# rnhB (Ribonuclease HII), Staphylococcus aureus

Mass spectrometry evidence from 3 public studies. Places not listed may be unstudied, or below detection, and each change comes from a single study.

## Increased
- Staphylococcus aureus USA300 LAC wild-type cells grown in TSB; 500 µM 2,2-dipyridyl (6 h) vs untreated: quantified only in DIP treated (n=3)

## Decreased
- Staphylococcus aureus USA300 Lac (JE2) cells; 6 µM L15 (5 h) vs DMSO: 3.1× (n=4)
- cells of Staphylococcus aureus USA300 LAC grown in TSB; 6 h vs 3 h of growth: 1.6× (n=4)
- cells of Staphylococcus aureus USA300 LAC grown in TSB; 16 h vs 3 h of growth: 2.4× (n=4)